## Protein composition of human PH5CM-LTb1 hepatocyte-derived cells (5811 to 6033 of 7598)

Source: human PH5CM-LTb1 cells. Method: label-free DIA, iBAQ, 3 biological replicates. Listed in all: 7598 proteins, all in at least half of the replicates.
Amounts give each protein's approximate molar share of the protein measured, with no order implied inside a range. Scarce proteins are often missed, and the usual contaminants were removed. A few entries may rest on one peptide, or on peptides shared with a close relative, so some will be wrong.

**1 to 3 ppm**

| Gene | Accession | Description |
| --- | --- | --- |
| ABCC4 | O15439 | ATP-binding cassette sub-family C member 4 |
| ABCC5 | O15440 | ATP-binding cassette sub-family C member 5 |
| AFAP1L1 | Q8TED9 | Actin filament-associated protein 1-like 1 |
| AIF1L | Q9BQI0 | Allograft inflammatory factor 1-like |
| ALDH3B1 | P43353 | Aldehyde dehydrogenase family 3 member B1 |
| ALKBH1 | Q13686 | Nucleic acid dioxygenase ALKBH1 |
| ALKBH2 | Q6NS38 | DNA oxidative demethylase ALKBH2 |
| AMOTL1 | Q8IY63 | Angiomotin-like protein 1 |
| AP1S3 | Q96PC3 | AP-1 complex subunit sigma-3 |
| AP4M1 | O00189 | AP-4 complex subunit mu-1 |
| APH1A | Q96BI3 | Gamma-secretase subunit APH-1A |
| APTX | Q7Z2E3 | Aprataxin |
| ARHGAP31 | Q2M1Z3 | Rho GTPase-activating protein 31 |
| ARHGEF40 | Q8TER5 | Rho guanine nucleotide exchange factor 40 |
| ARSL | P51690 | Arylsulfatase L |
| B4GALT5 | O43286 | Beta-1,4-galactosyltransferase 5 |
| BARD1 | Q99728 | BRCA1-associated RING domain protein 1 |
| C3orf33 | Q6P1S2 | Protein C3orf33 |
| C4BPA | P04003 | C4b-binding protein alpha chain |
| CACTIN | Q8WUQ7 | Splicing factor Cactin |
| CAMK4 | Q16566 | Calcium/calmodulin-dependent protein kinase type IV |
| CAV2 | P51636 | Caveolin-2 |
| CD99L2 | Q8TCZ2 | CD99 antigen-like protein 2 |
| CDT1 | Q9H211 | DNA replication factor Cdt1 |
| CEACAM7 | Q14002 | Cell adhesion molecule CEACAM7 |
| CEP250 | Q9BV73 | Centrosome-associated protein CEP250 |
| CEP76 | Q8TAP6 | Centrosomal protein of 76 kDa |
| CEP85 | Q6P2H3 | Centrosomal protein of 85 kDa |
| CHCHD7 | Q9BUK0 | Coiled-coil-helix-coiled-coil-helix domain-containing protein 7 |
| CIC | Q96RK0 | Protein capicua homolog |
| CLASRP | Q8N2M8 | CLK4-associating serine/arginine rich protein |
| COQ5 | Q5HYK3 | 2-methoxy-6-polyprenyl-1,4-benzoquinol methylase, mitochondrial |
| CPB2 | Q96IY4 | Carboxypeptidase B2 |
| CPTP | Q5TA50 | Ceramide-1-phosphate transfer protein |
| CUEDC1 | Q9NWM3 | CUE domain-containing protein 1 |
| DDX31 | Q9H8H2 | ATP-dependent DNA helicase DDX31 |
| DGLUCY | Q7Z3D6 | D-glutamate cyclase, mitochondrial |
| DMAC2 | Q9NW81 | Distal membrane-arm assembly complex protein 2 |
| DNAJC16 | Q9Y2G8 | DnaJ homolog subfamily C member 16 |
| DOCK1 | Q14185 | Dedicator of cytokinesis protein 1 |
| DYNC2I2 | Q96EX3 | Cytoplasmic dynein 2 intermediate chain 2 |
| ENTR1 | Q96C92 | Endosome-associated-trafficking regulator 1 |
| EP300 | Q09472 | Histone acetyltransferase p300 |
| EPB41L5 | Q9HCM4 | Band 4.1-like protein 5 |
| EPC1 | Q9H2F5 | Enhancer of polycomb homolog 1 |
| EPM2AIP1 | Q7L775 | EPM2A-interacting protein 1 |
| EPN3 | Q9H201 | Epsin-3 |
| ERF | P50548 | ETS domain-containing transcription factor ERF |
| ERO1B | Q86YB8 | ERO1-like protein beta |
| ESPN | B1AK53 | Espin |
| ESRRA | P11474 | Steroid hormone receptor ERR1 |
| EXOC6B | Q9Y2D4 | Exocyst complex component 6B |
| F3 | P13726 | Tissue factor |
| FADS3 | Q9Y5Q0 | Fatty acid desaturase 3 |
| FANCG | O15287 | Fanconi anemia group G protein |
| FLYWCH1 | Q4VC44 | FLYWCH-type zinc finger-containing protein 1 |
| FMNL1 | O95466 | Formin-like protein 1 |
| GALNS | P34059 | N-acetylgalactosamine-6-sulfatase |
| GALNT1 | Q10472 | Polypeptide N-acetylgalactosaminyltransferase 1 |
| GDPD1 | Q8N9F7 | Lysophospholipase D GDPD1 |
| GLI2 | P10070 | Zinc finger protein GLI2 |
| GNPTG | Q9UJJ9 | N-acetylglucosamine-1-phosphotransferase subunit gamma |
| GPATCH1 | Q9BRR8 | G patch domain-containing protein 1 |
| GPBP1 | Q86WP2 | Vasculin |
| GTPBP6 | O43824 | Putative GTP-binding protein 6 |
| HEATR5B | Q9P2D3 | HEAT repeat-containing protein 5B |
| HIGD2A | Q9BW72 | HIG1 domain family member 2A, mitochondrial |
| HNF1B | P35680 | Hepatocyte nuclear factor 1-beta |
| HOOK2 | Q96ED9 | Protein Hook homolog 2 |
| HYCC1 | Q9BYI3 | Hyccin |
| IFIT1 | P09914 | Antiviral innate immune response effector IFIT1 |
| INTS2 | Q9H0H0 | Integrator complex subunit 2 |
| IQCB1 | Q15051 | IQ calmodulin-binding motif-containing protein 1 |
| IRS1 | P35568 | Insulin receptor substrate 1 |
| ISG20 | Q96AZ6 | Interferon-stimulated gene 20 kDa protein |
| ITGB4 | P16144 | Integrin beta-4 |
| JADE2 | Q9NQC1 | E3 ubiquitin-protein ligase Jade-2 |
| JCAD | Q9P266 | Junctional cadherin 5-associated protein |
| JTB | O76095 | Protein JTB |
| KCTD15 | Q96SI1 | BTB/POZ domain-containing protein KCTD15 |
| KDM1B | Q8NB78 | Lysine-specific histone demethylase 2 |
| KDM5A | P29375 | Lysine-specific demethylase 5A |
| KHDC4 | Q7Z7F0 | KH homology domain-containing protein 4 |
| KIDINS220 | Q9ULH0 | Kinase D-interacting substrate of 220 kDa |
| KIF20B | Q96Q89 | Kinesin-like protein KIF20B |
| KIF21A | Q7Z4S6 | Kinesin-like protein KIF21A |
| KLHL11 | Q9NVR0 | Kelch-like protein 11 |
| KLHL12 | Q53G59 | Kelch-like protein 12 |
| KLHL7 | Q8IXQ5 | Kelch-like protein 7 |
| KLHL9 | Q9P2J3 | Kelch-like protein 9 |
| KRIT1 | O00522 | Krev interaction trapped protein 1 |
| KSR1 | Q8IVT5 | Kinase suppressor of Ras 1 |
| LAMB3 | Q13751 | Laminin subunit beta-3 |
| LAPTM4A | Q15012 | Lysosomal-associated transmembrane protein 4A |
| LATS1 | O95835 | Serine/threonine-protein kinase LATS1 |
| LGALS8 | O00214 | Galectin-8 |
| LIN9 | Q5TKA1 | Protein lin-9 homolog |
| LSM11 | P83369 | U7 snRNA-associated Sm-like protein LSm11 |
| MAP3K7 | O43318 | Mitogen-activated protein kinase kinase kinase 7 |
| MAP4K3 | Q8IVH8 | Mitogen-activated protein kinase kinase kinase kinase 3 |
| MAPK10 | P53779 | Mitogen-activated protein kinase 10 |
| MAPK7 | Q13164 | Mitogen-activated protein kinase 7 |
| MB21D2 | Q8IYB1 | Nucleotidyltransferase MB21D2 |
| MCM8 | Q9UJA3 | DNA helicase MCM8 |
| MELK | Q14680 | Maternal embryonic leucine zipper kinase |
| MIA2 | Q96PC5 | Melanoma inhibitory activity protein 2 |
| MINDY3 | Q9H8M7 | Ubiquitin carboxyl-terminal hydrolase MINDY-3 |
| MMACHC | Q9Y4U1 | Cyanocobalamin reductase / alkylcobalamin dealkylase |
| MPC2 | O95563 | Mitochondrial pyruvate carrier 2 |
| MPP1 | Q00013 | 55 kDa erythrocyte membrane protein |
| MTF2 | Q9Y483 | Metal-response element-binding transcription factor 2 |
| MTFR1L | Q9H019 | Mitochondrial fission regulator 1-like |
| MTFR2 | Q6P444 | Mitochondrial fission regulator 2 |
| MVB12B | Q9H7P6 | Multivesicular body subunit 12B |
| NAA16 | Q6N069 | N-alpha-acetyltransferase 16, NatA auxiliary subunit |
| NADSYN1 | Q6IA69 | Glutamine-dependent NAD(+) synthetase |
| NARF | Q9UHQ1 | Nuclear prelamin A recognition factor |
| NCOA7 | Q8NI08 | Nuclear receptor coactivator 7 |
| NDUFA7 | O95182 | NADH dehydrogenase [ubiquinone] 1 alpha subcomplex subunit 7 |
| NDUFAF5 | Q5TEU4 | Arginine-hydroxylase NDUFAF5, mitochondrial |
| NISCH | Q9Y2I1 | Nischarin |
| NKAPD1 | Q6ZUT1 | Uncharacterized protein NKAPD1 |
| NPAT | Q14207 | Protein NPAT |
| NT5C | Q8TCD5 | 5'(3')-deoxyribonucleotidase, cytosolic type |
| NT5E | P21589 | 5'-nucleotidase |
| NTAQ1 | Q96HA8 | Protein N-terminal glutamine amidohydrolase |
| OBI1 | Q5W0B1 | ORC ubiquitin ligase 1 |
| P4HTM | Q9NXG6 | Transmembrane prolyl 4-hydroxylase |
| PAAT | Q9H8K7 | ATPase PAAT |
| PANK3 | Q9H999 | Pantothenate kinase 3 |
| PCF11 | O94913 | Pre-mRNA cleavage complex 2 protein Pcf11 |
| PDZD8 | Q8NEN9 | PDZ domain-containing protein 8 |
| PHETA1 | Q8N4B1 | Sesquipedalian-1 |
| PHF3 | Q92576 | PHD finger protein 3 |
| PI4KB | Q9UBF8 | Phosphatidylinositol 4-kinase beta |
| PIAS2 | O75928 | E3 SUMO-protein ligase PIAS2 |
| PIK3R2 | O00459 | Phosphatidylinositol 3-kinase regulatory subunit beta |
| PISD | Q9UG56 | Phosphatidylserine decarboxylase proenzyme, mitochondrial |
| PKMYT1 | Q99640 | Membrane-associated tyrosine- and threonine-specific cdc2-inhibitory kinase |
| PLCB1 | Q9NQ66 | 1-phosphatidylinositol 4,5-bisphosphate phosphodiesterase beta-1 |
| PLD2 | O14939 | Phospholipase D2 |
| PLEKHA3 | Q9HB20 | Pleckstrin homology domain-containing family A member 3 |
| PLXND1 | Q9Y4D7 | Plexin-D1 |
| PMS2P11 | Q13670 | Putative postmeiotic segregation increased 2-like protein 11 |
| PRR14 | Q9BWN1 | Proline-rich protein 14 |
| PTGR3 | Q8N4Q0 | Prostaglandin reductase 3 |
| PTPN3 | P26045 | Tyrosine-protein phosphatase non-receptor type 3 |
| PTPRJ | Q12913 | Receptor-type tyrosine-protein phosphatase eta |
| PUS3 | Q9BZE2 | tRNA pseudouridine(38/39) synthase |
| RANBP6 | O60518 | Ran-binding protein 6 |
| RBM45 | Q8IUH3 | RNA-binding protein 45 |
| RILPL1 | Q5EBL4 | RILP-like protein 1 |
| RMC1 | Q96DM3 | Regulator of MON1-CCZ1 complex |
| RPP25 | Q9BUL9 | Ribonuclease P protein subunit p25 |
| SDSL | Q96GA7 | Serine dehydratase-like |
| SEC11C | Q9BY50 | Signal peptidase complex catalytic subunit SEC11C |
| SELP | P16109 | P-selectin |
| SERF2 | P84101 | Small EDRK-rich factor 2 |
| SESN2 | P58004 | Sestrin-2 |
| SFT2D3 | Q587I9 | Vesicle transport protein SFT2C |
| SGPP1 | Q9BX95 | Sphingosine-1-phosphate phosphatase 1 |
| SH2D5 | Q6ZV89 | SH2 domain-containing protein 5 |
| SH3D19 | Q5HYK7 | SH3 domain-containing protein 19 |
| SHKBP1 | Q8TBC3 | SH3KBP1-binding protein 1 |
| SIK3 | Q9Y2K2 | Serine/threonine-protein kinase SIK3 |
| SLC20A1 | Q8WUM9 | Sodium-dependent phosphate transporter 1 |
| SLC27A1 | Q6PCB7 | Long-chain fatty acid transport protein 1 |
| SLC44A1 | Q8WWI5 | Choline transporter-like protein 1 |
| SMURF2 | Q9HAU4 | E3 ubiquitin-protein ligase SMURF2 |
| SNTB1 | Q13884 | Beta-1-syntrophin |
| SPP2 | Q13103 | Secreted phosphoprotein 24 |
| STC2 | O76061 | Stanniocalcin-2 |
| STIL | Q15468 | SCL-interrupting locus protein |
| STIM2 | Q9P246 | Stromal interaction molecule 2 |
| STK39 | Q9UEW8 | STE20/SPS1-related proline-alanine-rich protein kinase |
| STX18 | Q9P2W9 | Syntaxin-18 |
| STYX | Q8WUJ0 | Serine/threonine/tyrosine-interacting protein |
| TBCEL | Q5QJ74 | Tubulin-specific chaperone cofactor E-like protein |
| TCF3 | P15923 | Transcription factor E2-alpha |
| TCF7L2 | Q9NQB0 | Transcription factor 7-like 2 |
| THADA | Q6YHU6 | tRNA (32-2'-O)-methyltransferase regulator THADA |
| THBS2 | P35442 | Thrombospondin-2 |
| TIMELESS | Q9UNS1 | Protein timeless homolog |
| TM4SF1 | P30408 | Transmembrane 4 L6 family member 1 |
| TMEM38B | Q9NVV0 | Trimeric intracellular cation channel type B |
| TMEM41A | Q96HV5 | Transmembrane protein 41A |
| TMEM87A | Q8NBN3 | Transmembrane protein 87A |
| TMTC3 | Q6ZXV5 | Protein O-mannosyl-transferase TMTC3 |
| TNRC6B | Q9UPQ9 | Trinucleotide repeat-containing gene 6B protein |
| TOR2A | Q5JU69 | Torsin-2A |
| TOR3A | Q9H497 | Torsin-3A |
| TPBG | Q13641 | Trophoblast glycoprotein |
| TRIM44 | Q96DX7 | Tripartite motif-containing protein 44 |
| TRIOBP | Q9H2D6 | TRIO and F-actin-binding protein |
| TRRAP | Q9Y4A5 | Transformation/transcription domain-associated protein |
| TUT7 | Q5VYS8 | Terminal uridylyltransferase 7 |
| TWNK | Q96RR1 | Twinkle mtDNA helicase |
| TXNDC15 | Q96J42 | Thioredoxin domain-containing protein 15 |
| TXNRD2 | Q9NNW7 | Thioredoxin reductase 2, mitochondrial |
| TYW3 | Q6IPR3 | tRNA wybutosine-synthesizing protein 3 homolog |
| UBE2F | Q969M7 | NEDD8-conjugating enzyme UBE2F |
| UBP1 | Q9NZI7 | Upstream-binding protein 1 |
| UCK1 | Q9HA47 | Uridine-cytidine kinase 1 |
| UNC93B1 | Q9H1C4 | Protein unc-93 homolog B1 |
| USF1 | P22415 | Upstream stimulatory factor 1 |
| USF2 | Q15853 | Upstream stimulatory factor 2 |
| USP25 | Q9UHP3 | Ubiquitin carboxyl-terminal hydrolase 25 |
| VANGL1 | Q8TAA9 | Vang-like protein 1 |
| VPS37B | Q9H9H4 | Vacuolar protein sorting-associated protein 37B |
| VPS39 | Q96JC1 | Vam6/Vps39-like protein |
| WDR73 | Q6P4I2 | Integrator complex assembly factor WDR73 |
| WWP2 | O00308 | NEDD4-like E3 ubiquitin-protein ligase WWP2 |
| ZCCHC4 | Q9H5U6 | rRNA N(6)-adenosine-methyltransferase ZCCHC4 |
| ZEB2 | O60315 | Zinc finger E-box-binding homeobox 2 |
| ZFAND2B | Q8WV99 | AN1-type zinc finger protein 2B |
| ZFAND3 | Q9H8U3 | AN1-type zinc finger protein 3 |
| ZFAND5 | O76080 | AN1-type zinc finger protein 5 |
| ZMYND11 | Q15326 | Zinc finger MYND domain-containing protein 11 |
| ZNF609 | O15014 | Zinc finger protein 609 |
| ZNF668 | Q96K58 | Zinc finger protein 668 |
| ZNF92 | Q03936 | Zinc finger protein 92 |
| ZNFX1 | Q9P2E3 | NFX1-type zinc finger-containing protein 1 |
| ZSCAN26 | Q16670 | Zinc finger and SCAN domain-containing protein 26 |